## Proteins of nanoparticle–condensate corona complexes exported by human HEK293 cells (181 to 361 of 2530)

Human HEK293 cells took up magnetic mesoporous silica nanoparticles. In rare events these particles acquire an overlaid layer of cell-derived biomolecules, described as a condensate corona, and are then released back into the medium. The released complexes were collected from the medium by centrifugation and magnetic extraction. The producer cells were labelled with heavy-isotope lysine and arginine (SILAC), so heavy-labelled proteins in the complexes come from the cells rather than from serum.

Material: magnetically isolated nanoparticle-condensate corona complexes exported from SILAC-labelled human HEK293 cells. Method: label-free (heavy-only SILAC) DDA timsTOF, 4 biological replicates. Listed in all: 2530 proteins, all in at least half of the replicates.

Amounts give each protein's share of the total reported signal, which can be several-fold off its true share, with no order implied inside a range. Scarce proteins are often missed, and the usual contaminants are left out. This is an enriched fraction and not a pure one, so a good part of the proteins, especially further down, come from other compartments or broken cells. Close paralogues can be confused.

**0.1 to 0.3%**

| symbol | name | annotated in |
| --- | --- | --- |
| RAN | GTP-binding nuclear protein Ran | nucleus and cytoplasm |
| SF3B2 | Splicing factor 3B subunit 2 | nucleus |
| STOML2 | Stomatin-like protein 2, mitochondrial | cell membrane and mitochondrion |

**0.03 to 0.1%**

| gene name | name | annotated in |
| --- | --- | --- |
| ABCD3 | ATP-binding cassette sub-family D member 3 | peroxisome |
| ACO2 | Aconitate hydratase, mitochondrial | mitochondrion |
| ACSL3 | Fatty acid CoA ligase Acsl3 | mitochondrion and peroxisome |
| ACTN4 | Alpha-actinin-4 | nucleus and cytoplasm |
| ANXA2/ANXA2P2 | Annexin A2 | secreted and extracellular space |
| ANXA5 | Annexin A5 |  |
| ARF1/ARF3 | ADP-ribosylation factor 1 | Golgi and synapse |
| ARHGDIA | Rho GDP-dissociation inhibitor 1 | cytoplasm |
| ATP1B3 | Sodium/potassium-transporting ATPase subunit beta-3 | apical cell membrane and basolateral cell membrane |
| ATP5F1C | ATP synthase F(1) complex subunit gamma, mitochondrial | mitochondrion |
| ATP5PD | ATP synthase peripheral stalk subunit d, mitochondrial | mitochondrion |
| ATP5PF | ATP synthase peripheral stalk subunit F6, mitochondrial | mitochondrion |
| B4DLN1 | Mitochondrial dicarboxylate carrier |  |
| BCAP31 | B-cell receptor-associated protein 31 | endoplasmic reticulum |
| CADM1 | Cell adhesion molecule 1 | cell membrane and synapse |
| CCT8 | T-complex protein 1 subunit theta | cytoplasm and cytoskeleton |
| CD63 | CD63 antigen | cell membrane and lysosome |
| CD81 | CD81 antigen | cell membrane and basolateral cell membrane |
| CDH2 | Cadherin-2 | cell membrane and sarcolemma |
| CHD4 | DNA helicase |  |
| COX4I1 | Cytochrome c oxidase subunit 4 isoform 1, mitochondrial | mitochondrion |
| COX7A2 | Cytochrome c oxidase subunit 7A2, mitochondrial | mitochondrion |
| CPSF6 | Cleavage and polyadenylation specificity factor subunit 6 | nucleus and nucleoplasm |
| CPSF7 | Cleavage and polyadenylation specificity factor subunit 7 | nucleus and cytoplasm |
| CS | Citrate synthase, mitochondrial | mitochondrion |
| CYB5B | Cytochrome b5 type B | mitochondrion |
| CYB5R3 | NADH-cytochrome b5 reductase 3 | endoplasmic reticulum and mitochondrion |
| DAD1 | Dolichyl-diphosphooligosaccharide--protein glycosyltransferase subunit DAD1 | endoplasmic reticulum |
| DDOST | Dolichyl-diphosphooligosaccharide--protein glycosyltransferase 48 kDa subunit | endoplasmic reticulum |
| DDX1 | ATP-dependent RNA helicase DDX1 | nucleus and cytoplasm |
| DDX21 | Nucleolar RNA helicase 2 | nucleus and nucleolus |
| DDX3X | ATP-dependent RNA helicase DDX3X | cell membrane and nucleus |
| DDX46 | Probable ATP-dependent RNA helicase DDX46 | nucleus and cajal body |
| DKC1 | H/ACA ribonucleoprotein complex subunit DKC1 | nucleus and nucleolus |
| EEF2 | Elongation factor 2 | cytoplasm and nucleus |
| EIF4A1 | Eukaryotic initiation factor 4A-I | cytoplasm and perinuclear region |
| EIF4G1 | Eukaryotic translation initiation factor 4 gamma 1 | cytoplasm and nucleus |
| ENO1 | Alpha-enolase | cytoplasm and cell membrane |
| ETFA | Electron transfer flavoprotein subunit alpha, mitochondrial | mitochondrion |
| FASN | Fatty acid synthase | cytoplasm and melanosome |
| FKBP8 | Peptidyl-prolyl cis-trans isomerase FKBP8 | mitochondrion |
| FLNA | Filamin-A | cytoplasm and cell cortex |
| FLOT2 | Flotillin-2 | cell membrane and membrane |
| FTSJ3 | pre-rRNA 2'-O-ribose RNA methyltransferase FTSJ3 | nucleus and nucleolus |
| GAR1 | H/ACA ribonucleoprotein complex subunit 1 | nucleus and nucleolus |
| GLS | Glutaminase kidney isoform, mitochondrial | mitochondrion and cytoplasm |
| GNAI2 | Guanine nucleotide-binding protein G(i) subunit alpha-2 | cytoplasm and cytoskeleton |
| GNAI3 | Guanine nucleotide-binding protein G(i) subunit alpha-3 | cytoplasm and cell membrane |
| H1-10 | Histone H1.10 | nucleus and chromosome |
| H1-3 | Histone H1.3 | nucleus and chromosome |
| HACD3 | Very-long-chain (3R)-3-hydroxyacyl-CoA dehydratase 3 | endoplasmic reticulum |
| HADHA | Trifunctional enzyme subunit alpha, mitochondrial | mitochondrion |
| HNRNPA0 | Heterogeneous nuclear ribonucleoprotein A0 | nucleus |
| HNRNPA2B1 | Heterogeneous nuclear ribonucleoproteins A2/B1 | nucleus and nucleoplasm |
| HNRNPDL | Heterogeneous nuclear ribonucleoprotein D-like | nucleus and cytoplasm |
| HNRNPF | Heterogeneous nuclear ribonucleoprotein F | nucleus and nucleoplasm |
| HNRNPM | Heterogeneous nuclear ribonucleoprotein M | nucleus and nucleolus |
| HNRNPUL1 | Heterogeneous nuclear ribonucleoprotein U-like protein 1 | nucleus |
| HSPA8 | Heat shock cognate 71 kDa protein | cytoplasm and melanosome |
| IGF2BP1 | Insulin-like growth factor 2 mRNA-binding protein 1 | nucleus and cytoplasm |
| KPNA2 | Importin subunit alpha-1 | cytoplasm and nucleus |
| KRT18 | Keratin, type I cytoskeletal 18 | nucleus and cytoplasm |
| KRT19 | Keratin, type I cytoskeletal 19 |  |
| LAMP2 | Lysosome-associated membrane glycoprotein 2 | lysosome and endosome membrane |
| LDHB | L-lactate dehydrogenase B chain | cytoplasm and mitochondrion |
| LMAN1 | Protein ERGIC-53 | endoplasmic reticulum and Golgi |
| LMNB1 | Lamin-B1 | nucleus |
| LRPPRC | Leucine-rich PPR motif-containing protein, mitochondrial | mitochondrion and nucleus |
| LUC7L | Putative RNA-binding protein Luc7-like 1 |  |
| MATR3 | Matrin-3 | nucleus |
| ME2 | NAD-dependent malic enzyme, mitochondrial | mitochondrion |
| MLEC | Malectin | endoplasmic reticulum |
| MRTO4 | mRNA turnover protein 4 homolog | nucleus and nucleolus |
| MYH9 | Myosin-9 | cytoplasm and cytoskeleton |
| MYL6 | Myosin light polypeptide 6 |  |
| NAP1L1 | Nucleosome assembly protein 1-like 1 | nucleus and melanosome |
| NAP1L4 | Nucleosome assembly protein 1-like 4 | nucleus and cytoplasm |
| NDUFA4 | Cytochrome c oxidase subunit NDUFA4 | mitochondrion |
| NDUFB5 | NADH dehydrogenase [ubiquinone] 1 beta subcomplex subunit 5, mitochondrial | mitochondrion |
| NDUFS3 | NADH dehydrogenase [ubiquinone] iron-sulfur protein 3, mitochondrial | mitochondrion |
| NNT | NAD(P) transhydrogenase, mitochondrial | mitochondrion |
| NOP58 | Nucleolar protein 58 | nucleus and nucleolus |
| OAT | Ornithine aminotransferase, mitochondrial | mitochondrion |
| PABPC1 | Polyadenylate-binding protein 1 | cytoplasm and stress granule |
| PABPN1/BCL2L2 | Polyadenylate-binding protein 2 | nucleus and cytoplasm |
| PCBP1 | Poly(rC)-binding protein 1 | nucleus and cytoplasm |
| PCBP2 | Poly(rC)-binding protein 2 | nucleus and cytoplasm |
| PCYOX1 | Prenylcysteine oxidase 1 | lysosome |
| PDHA1 | Pyruvate dehydrogenase E1 component subunit alpha, somatic form, mitochondrial | mitochondrion |
| PDIA3 | Protein disulfide-isomerase A3 | endoplasmic reticulum and melanosome |
| PGRMC1 | Membrane-associated progesterone receptor component 1 | microsome membrane and smooth endoplasmic reticulum membrane |
| PHGDH | D-3-phosphoglycerate dehydrogenase |  |
| PKM | Pyruvate kinase PKM | cytoplasm and nucleus |
| PLD3 | 5'-3' exonuclease PLD3 | endoplasmic reticulum and lysosome |
| PNN | Pinin | nucleus and cell junction |
| POLR1C | DNA-directed RNA polymerases I and III subunit RPAC1 | nucleus and nucleolus |
| PPIA | Peptidyl-prolyl cis-trans isomerase A | cytoplasm and secreted |
| PPIB | Peptidyl-prolyl cis-trans isomerase B | virion and endoplasmic reticulum |
| PPP1CA | Serine/threonine-protein phosphatase PP1-alpha catalytic subunit | cytoplasm and nucleus |
| PRDX3 | Thioredoxin-dependent peroxide reductase, mitochondrial | mitochondrion and cytoplasm |
| PRDX4 | Peroxiredoxin-4 | cytoplasm and endoplasmic reticulum |
| PRKDC | DNA-dependent protein kinase catalytic subunit | nucleus and nucleolus |
| PRPF38A | Pre-mRNA-splicing factor 38A | nucleus |
| PSAP | Prosaposin | lysosome and secreted |
| PSMC3 | 26S proteasome regulatory subunit 6A | cytoplasm and nucleus |
| PTBP1 | Polypyrimidine tract-binding protein 1 | nucleus |
| RAB11B/RAB11A | Ras-related protein Rab-11B | recycling endosome membrane and cytoplasmic vesicle |
| RAB2A | Ras-related protein Rab-2A | endoplasmic reticulum and melanosome |
| RAB5C | Ras-related protein Rab-5C | cell membrane and early endosome membrane |
| RAB7A | Ras-related protein Rab-7a | cytoplasmic vesicle and phagosome membrane |
| RACK1 | Small ribosomal subunit protein RACK1 | cell membrane and cytoplasm |
| RBBP7 | Histone-binding protein RBBP7 | nucleus |
| RBM39 | RNA-binding protein 39 | nucleus |
| RBM8A | RNA-binding protein 8A | nucleus and cytoplasm |
| RCN2 | Reticulocalbin-2 | endoplasmic reticulum |
| RHOA | Transforming protein RhoA | cell membrane and cytoplasm |
| RPL10 | Large ribosomal subunit protein uL16 | cytoplasm |
| RPL10A | Large ribosomal subunit protein uL1 | cytoplasm |
| RPL13A/RPL13AP3 | Large ribosomal subunit protein uL13 | cytoplasm |
| RPL15 | Large ribosomal subunit protein eL15 | cytoplasm |
| RPL23 | Large ribosomal subunit protein uL14 | cytoplasm |
| RPL28 | Large ribosomal subunit protein eL28 | cytoplasm |
| RPL3 | Large ribosomal subunit protein uL3 | nucleus and nucleolus |
| RPL30 | Large ribosomal subunit protein eL30 | cytoplasm |
| RPL37A | Large ribosomal subunit protein eL43 | cytoplasm |
| RPL4 | Large ribosomal subunit protein uL4 | cytoplasm |
| RPN1 | Dolichyl-diphosphooligosaccharide--protein glycosyltransferase subunit 1 | endoplasmic reticulum and melanosome |
| RPN2 | Dolichyl-diphosphooligosaccharide--protein glycosyltransferase subunit 2 | endoplasmic reticulum |
| RPS10/RPS10P5 | Small ribosomal subunit protein eS10 | cytoplasm and nucleus |
| RPS11 | Small ribosomal subunit protein uS17 | cytoplasm and nucleus |
| RPS16 | Small ribosomal subunit protein uS9 | cytoplasm and nucleus |
| RPS19 | Small ribosomal subunit protein eS19 | cytoplasm and nucleus |
| RPS20 | Small ribosomal subunit protein uS10 | cytoplasm |
| RPS23 | Small ribosomal subunit protein uS12 | cytoplasm and cytosol |
| RPS7 | Small ribosomal subunit protein eS7 | cytoplasm and cytoskeleton |
| RPSA/RPSA2 | Small ribosomal subunit protein uS2 | cell membrane and cytoplasm |
| RRP8 | Ribosomal RNA-processing protein 8 | nucleus and nucleolus |
| RTN4 | Reticulon-4 | endoplasmic reticulum and cell membrane |
| RTRAF | RNA transcription, translation and transport factor protein | nucleus and cytoplasm |
| SART3 | Spliceosome associated factor 3, U4/U6 recycling protein | nucleus and nucleoplasm |
| SCAMP3 | Secretory carrier-associated membrane protein 3 | membrane |
| SDHA | Succinate dehydrogenase [ubiquinone] flavoprotein subunit, mitochondrial | mitochondrion |
| SEC22B | Vesicle-trafficking protein SEC22b | endoplasmic reticulum and Golgi |
| SERPINH1 | Serpin H1 | endoplasmic reticulum |
| SF3B1 | Splicing factor 3B subunit 1 | nucleus |
| SF3B3 | Splicing factor 3B subunit 3 | nucleus |
| SF3B4 | Splicing factor 3B subunit 4 | nucleus |
| SLC1A5 | Neutral amino acid transporter B(0) | cell membrane and melanosome |
| SLC25A1 | Tricarboxylate transport protein, mitochondrial | mitochondrion |
| SLC25A11 | Mitochondrial 2-oxoglutarate/malate carrier protein | mitochondrion |
| SNRPA | U1 small nuclear ribonucleoprotein A | nucleus |
| SNRPG/SNRPGP15 | Small nuclear ribonucleoprotein G | cytoplasm and cytosol |
| SPTBN1 | Spectrin beta chain, non-erythrocytic 1 | cytoplasm and cytoskeleton |
| SRSF10 | Serine/arginine-rich splicing factor 10 | nucleus and cytoplasm |
| SRSF11 | Serine/arginine-rich splicing factor 11 | nucleus |
| SRSF7 | Serine/arginine-rich splicing factor 7 | nucleus and cytoplasm |
| STT3A | Dolichyl-diphosphooligosaccharide--protein glycosyltransferase subunit STT3A | endoplasmic reticulum |
| STX7 | Syntaxin-7 | early endosome membrane |
| TCP1 | T-complex protein 1 subunit alpha | cytoplasm and cytosol |
| THRAP3 | Thyroid hormone receptor-associated protein 3 | nucleus and nucleoplasm |
| TIMM50 | Mitochondrial import inner membrane translocase subunit TIM50 | mitochondrion and nucleus |
| TMED7/TICAM2 | Transmembrane emp24 domain-containing protein 7 | endoplasmic reticulum and Golgi |
| TMEM97 | Sigma intracellular receptor 2 | rough endoplasmic reticulum membrane and nucleus |
| TOMM22 | Mitochondrial import receptor subunit TOM22 homolog | mitochondrion |
| TRA2B | Transformer-2 protein homolog beta | nucleus |
| TRIM28 | Transcription intermediary factor 1-beta | nucleus |
| TXNDC5 | Thioredoxin domain-containing protein 5 | endoplasmic reticulum |
| U2AF1/U2AF1L4 | Splicing factor U2AF 35 kDa subunit | nucleus |
| UBA1 | Ubiquitin-like modifier-activating enzyme 1 | cytoplasm and mitochondrion |
| UQCRC1 | Cytochrome b-c1 complex subunit 1, mitochondrial | mitochondrion |
| UQCRC2 | Cytochrome b-c1 complex subunit 2, mitochondrial | mitochondrion |
| VAPA | Vesicle-associated membrane protein-associated protein A | endoplasmic reticulum and cell membrane |
| VCP | Transitional endoplasmic reticulum ATPase | cytoplasm and cytosol |
| VDAC3 | Non-selective voltage-gated ion channel VDAC3 | mitochondrion and membrane |
| XRCC5 | X-ray repair cross-complementing protein 5 | nucleus and nucleolus |
| XRCC6 | X-ray repair cross-complementing protein 6 | nucleus and chromosome |
| YBX3 | Y-box-binding protein 3 | cytoplasm and nucleus |
| YWHAE | 14-3-3 protein epsilon | nucleus and cytoplasm |